Title: Pantoic acid

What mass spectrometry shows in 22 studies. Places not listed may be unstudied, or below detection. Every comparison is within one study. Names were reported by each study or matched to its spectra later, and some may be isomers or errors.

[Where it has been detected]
  blood plasma (Homo sapiens)	7 studies
  cultured cells (Escherichia coli)	2 studies
  edible part (Allium cepa)	1 study
  cultured cells (Bacillus subtilis)	1 study
  edible part (Beta vulgaris)	1 study
  edible part (Capsicum annuum)	1 study
  edible part (Daucus carota)	1 study
  edible part (Fragaria x ananassa)	1 study
  edible part (Glycine max)	1 study
  blood serum (Homo sapiens)	1 study
  urine (Homo sapiens)	1 study
  IMR-90 cells (Homo sapiens)	1 study
  edible part (Lactuca sativa)	1 study
  edible part (Malus domestica)	1 study
  bone marrow (Mus musculus)	1 study
  cecum (Mus musculus with Escherichia coli)	1 study
  cecum (Mus musculus)	1 study
  colon contents (Mus musculus)	1 study
  cecal contents (Mus musculus)	1 study
  blood serum (Mus musculus)	1 study
  edible part (Musa acuminata)	1 study
  edible part (Ocimum basilicum)	1 study
  edible part (Olea europaea)	1 study
  rumen fluid (Ovis aries)	1 study
  edible part (Prunus persica)	1 study
  edible part (Pyrus communis)	1 study
  edible part (Solanum lycopersicum)	1 study
  edible part (Solanum tuberosum)	1 study
  edible part (Spinacia oleracea)	1 study
  edible part (Zea mays)	1 study
  feces (microbial community with Homo sapiens)	1 study

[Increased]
  amoxicillin vs vehicle [luminal contents of the cecum of C57BL/6 mice]: 7.4-fold (n=6)
  amoxicillin vs vehicle [luminal contents of the colon of C57BL/6 mice]: 5.5-fold (n=5)
  yqgC sodA mutant vs wild type, both with 0.15 mM MnCl2 [Bacillus subtilis yqgC sodA double mutant cells grown in LB vs Bacillus subtilis CU1065 cells grown in LB]: 1.8-fold (n=3)
  0.15 mM MnCl2 for 60 min vs untreated, yqgC sodA deletion [Bacillus subtilis CU1065 cells grown in LB]: 1.6-fold (n=3)

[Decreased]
  amoxicillin vs vehicle [luminal contents of the distal small intestine of C57BL/6 mice]: 4.4-fold (n=6)
  week 4 vs week 1 after diagnosis [stool of people with primary Clostridioides difficile infection]: 2.4-fold (n=36)